## A0A131Y5T9, Putative secreted protein in Ixodes ricinus

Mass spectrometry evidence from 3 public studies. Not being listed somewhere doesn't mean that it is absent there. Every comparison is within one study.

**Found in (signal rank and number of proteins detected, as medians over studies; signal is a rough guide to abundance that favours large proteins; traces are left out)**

* hemocytes [rank 12 of 220 (1 study)]
* midgut [rank 18 of 310 (2 studies)]

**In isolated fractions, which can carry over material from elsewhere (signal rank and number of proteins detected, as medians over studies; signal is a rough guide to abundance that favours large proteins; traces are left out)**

* hemolymph plasma, blood plasma [rank 46 of 310 (1 study)]